Title: Vitis vinifera VIT_17s0000g06270, malate dehydrogenase [F6GT74]

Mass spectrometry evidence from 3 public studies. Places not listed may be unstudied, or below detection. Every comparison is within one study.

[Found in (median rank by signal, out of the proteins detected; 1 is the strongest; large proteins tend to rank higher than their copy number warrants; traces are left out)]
leaf [#220 of 2900 (1 study)]
leaf (Vitis vinifera with Grapevine red blotch virus) [#220 of 3000 (1 study)]
young leaf [#280 of 2400 (1 study)]
young leaf (Vitis vinifera with Grapevine red blotch virus) [#290 of 2400 (1 study)]
leaf petiole (Vitis vinifera with Grapevine red blotch virus) [#810 of 4000 (1 study)]
berry mesocarp [#570 of 1400 (1 study)]
leaf petiole [#1000 of 3900 (1 study)]
berry skin [#670 of 1000 (1 study)]

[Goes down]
berry mesocarp of Niagara Rosada grapevine; veraison vs pre-veraison: 2.9x (n=3)
berry mesocarp of Niagara Rosada grapevine; post-veraison vs pre-veraison: 2.1x (n=3)